Uncharacterized protein (CHLRE_06g290350v5) in Chlamydomonas reinhardtii

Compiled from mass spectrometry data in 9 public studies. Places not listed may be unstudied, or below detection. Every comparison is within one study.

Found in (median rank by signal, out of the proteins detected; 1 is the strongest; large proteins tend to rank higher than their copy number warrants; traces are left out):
* cultured cells | no. 1700 of 2900 (8 studies, middle half 1400 to 2000)

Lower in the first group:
* very low CO2 (24 h) vs high CO2, in wild type [Chlamydomonas reinhardtii CC-4349 cells grown photoautotrophically]: 2.9-fold (n=6)

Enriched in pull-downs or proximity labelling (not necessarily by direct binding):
* HA-tagged uS3 pull-down (chloramphenicol) vs wild-type untagged control pull-down [anti-HA pull-downs from Chlamydomonas reinhardtii cells]: quantified only in uS3 chloramphenicol (n=3)